Title: ATS3A – Embryo-specific protein ATS3A in Arabidopsis thaliana

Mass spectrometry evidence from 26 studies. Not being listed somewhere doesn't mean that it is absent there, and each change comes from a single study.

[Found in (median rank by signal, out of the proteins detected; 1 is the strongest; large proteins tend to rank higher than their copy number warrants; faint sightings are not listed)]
root [no. 500 of 4800 (7 studies, 170 to 1000)]
seedling [no. 1700 of 4900 (9 studies, middle half 1200 to 1800)]
leaf [no. 1800 of 4300 (1 study)]
rosette [no. 1800 of 3600 (2 studies, 1000 to 2600)]
seed [no. 3200 of 7800 (1 study)]
shoot [no. 2900 of 6000 (3 studies, 530 to 3200)]
whole plant [no. 3000 of 4800 (4 studies, 1800 to 7100)]

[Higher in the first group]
imbibed (48 h) vs freshly harvested seeds, polysomal fraction, in seeds of Arabidopsis thaliana accession Col-0: 9.7x (n=3)
150 mM NaCl for 2 days vs untreated, in Col-0, in seedlings of Arabidopsis thaliana Col-0: 9.5x (n=3)
lincomycin vs untreated, in Col-0, in 6-day-old Arabidopsis thaliana Col-0 seedlings: 1.7x (n=3)

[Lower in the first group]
G. diazotrophicus PAL5 volatiles (21 days) vs no volatiles, in roots of Arabidopsis thaliana seedlings: 1.6x (n=3)
proUBQ10::sfGFP-MfnG (OMY-producing) vs wild type, in roots of 14-day-old Arabidopsis thaliana seedlings grown on MS Gelzan plates: 1.8x (n=3)
Cvi-0 vs Col-0, imbibed seeds, monosomal fraction, in seeds of Arabidopsis thaliana accession Cvi-0 vs seeds of Arabidopsis thaliana accession Col-0: 3.9x (n=3)
carbon starvation vs control with carbon, in atg5 knockout, in Arabidopsis thaliana plants: 1.8x (n=4)
nitrogen starvation vs control with nitrogen, in atg5 knockout, in Arabidopsis thaliana plants: 2.3x (n=4)
carbon starvation vs control with carbon, in atg7 knockout, in Arabidopsis thaliana plants: 1.6x (n=4)
nitrogen starvation vs control with nitrogen, in atg7 knockout, in Arabidopsis thaliana plants: 2.4x (n=4); this study has 2 more such comparisons

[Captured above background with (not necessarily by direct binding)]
SPL-GFP anti-GFP pull-down vs input, in anti-GFP pull-downs from nuclear extracts of induced inflorescences of Arabidopsis thaliana pSPL:SPL-GFP pAP1:AP1-GR ap1 cal plants at 9 days after induction vs nuclear extracts of induced inflorescences of Arabidopsis thaliana pSPL:SPL-GFP pAP1:AP1-GR ap1 cal plants at 9 days after induction: 12x (n=4)